## Canis lupus SLC25A3 – Uncharacterized protein

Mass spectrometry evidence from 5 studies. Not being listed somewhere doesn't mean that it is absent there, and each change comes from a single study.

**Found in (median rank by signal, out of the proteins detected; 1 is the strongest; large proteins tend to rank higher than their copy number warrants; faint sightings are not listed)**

* endothelial colony-forming cells [#260 of 7200 (1 study)]
* mammary tumor [#340 of 2000 (1 study)]
* SI-6 cells (Canis lupus familiaris with Influenza A virus) [#600 of 1300 (1 study)]
* MDCK cells (Canis lupus familiaris with Influenza A virus) [#750 of 1300 (1 study)]

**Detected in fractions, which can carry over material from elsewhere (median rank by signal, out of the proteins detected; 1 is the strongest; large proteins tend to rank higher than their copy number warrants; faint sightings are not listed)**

* cecum, mucus [#220 of 2700 (1 study)]
* duodenum, mucus [#240 of 3300 (1 study)]
* proximal colon, mucus [#240 of 3200 (1 study)]
* jejunum, mucus [#250 of 3500 (1 study)]
* ileum, mucus [#260 of 3100 (1 study)]
* distal colon, mucus [#310 of 3600 (1 study)]

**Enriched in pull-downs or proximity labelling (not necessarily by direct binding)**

* anti-GFP pull-downs from MDCK-C7 cells expressing tagged human claudins or GFP | claudin 1 pull-down vs GFP alone | 2x (n=4)
* anti-GFP pull-downs from MDCK-C7 cells expressing tagged human claudins or GFP | claudin 10b pull-down vs GFP alone | 5x (n=4)
* anti-GFP pull-downs from MDCK-C7 cells expressing tagged human claudins or GFP | claudin 12 pull-down vs GFP alone | 4.9x (n=4)
* anti-GFP pull-downs from MDCK-C7 cells expressing tagged human claudins or GFP | claudin 15 pull-down vs GFP alone | 3.2x (n=4); this study has 5 more such comparisons